Saccharomyces cerevisiae QCR10, Cytochrome b-c1 complex subunit 10, mitochondrial

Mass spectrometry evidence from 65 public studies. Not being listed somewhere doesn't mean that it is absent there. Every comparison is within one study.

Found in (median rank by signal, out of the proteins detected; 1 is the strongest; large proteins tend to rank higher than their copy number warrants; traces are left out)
colonies | rank 390 of 2500 (1 study)
meiotic cells | rank 610 of 2600 (1 study)
cultured cells | rank 970 of 3500 (48 studies, middle half 700 to 1400)

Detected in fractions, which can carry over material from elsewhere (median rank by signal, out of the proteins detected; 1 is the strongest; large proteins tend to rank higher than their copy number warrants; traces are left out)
cultured cells, mitochondria | rank 150 of 2700 (6 studies, 22 to 890)
cultured cells, 3,000 g pellet | rank 330 of 3900 (1 study)
cultured cells, nucleus | rank 330 of 3300 (1 study)
cultured cells, 1,000 g pellet | rank 380 of 3900 (1 study)
cultured cells, vacuoles | rank 480 of 2000 (2 studies, 430 to 530)
cultured cells, 6,000 g pellet | rank 920 of 4000 (1 study)
cultured cells, insoluble fraction | rank 950 of 3200 (1 study)

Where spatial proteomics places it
mitochondrion | yeast cells

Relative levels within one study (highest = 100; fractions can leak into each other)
fractions of cultured cells: 3,000 g pellet 100, 1,000 g pellet 83, 6,000 g pellet 24

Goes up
wild-type Saccharomyces cerevisiae cells grown in SCD medium; tunicamycin (4 h) vs untreated: 1.5-fold (n=4)
Saccharomyces cerevisiae BY4741 cells; 2 h glycerol at 37°C vs glucose, wild type: 2-fold (n=4)
Saccharomyces cerevisiae cells; ethanol vs glucose as carbon source, wild type: 14-fold (n=4)
whole cells of Saccharomyces cerevisiae strain BY4741; oleate vs glucose as carbon source: 2.8-fold (n=4)

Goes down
Saccharomyces cerevisiae chemostat cultures at dilution rate 0.2 per hour; nitrogen limitation (C/N 50) vs carbon limitation: 1.8-fold (n=2)
Saccharomyces cerevisiae chemostat cultures at dilution rate 0.2 per hour; nitrogen limitation (C/N 115) vs carbon limitation: 2.1-fold (n=2)
Saccharomyces cerevisiae cells grown in synthetic complete glucose medium; ups1Δ vs wild type: 2.2-fold (n=4)
Saccharomyces cerevisiae cells; 37 °C for 60 min vs 25 °C, Hsf1-depleted Msn2/4-deleted cells: 2.6-fold (n=3)
Saccharomyces cerevisiae cells; Hsf1 depletion with Msn2/Msn4 deletion vs wild type, at 37 °C for 60 min: 1.7-fold (n=3)
Saccharomyces cerevisiae cells; 2 h recovery vs YPE growth, wild type: 1.8-fold (n=3)
Saccharomyces cerevisiae W303-derived yeast cells; atg13 deletion vs wild type, both under nitrogen starvation: 1.5-fold (n=3)
clarified lysate of Saccharomyces cerevisiae BY4742 cells from log-phase culture; desiccated and rehydrated soluble fraction vs total lysate: quantified only in total lysate (n=3)
whole-cell homogenate of Saccharomyces cerevisiae (strain SSY122) cells grown in SCD medium; 8 mM DTT (2 h) vs untreated: 1.7-fold (n=3)

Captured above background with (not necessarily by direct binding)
cobalt-affinity pull-downs from UV-irradiated Saccharomyces cerevisiae W303 cells; His-Hsc82 pull-down vs untagged strain pull-down: quantified only in His-Hsc82 WT (n=3)
cobalt-affinity pull-downs from UV-irradiated Saccharomyces cerevisiae W303 cells; His-Hsp90-Bpa pull-down vs untagged strain pull-down: quantified only in Hsp90-Bpa (n=3)
Protein A affinity purifications from Saccharomyces cerevisiae mitochondria; Mic60-PA pull-down vs untagged wild-type control: 7.9-fold (n=4)
anti-HA immunoprecipitates from isolated mitochondria of Saccharomyces cerevisiae; Aim11-HA pull-down vs empty vector: quantified only in Aim11-HA (n=2)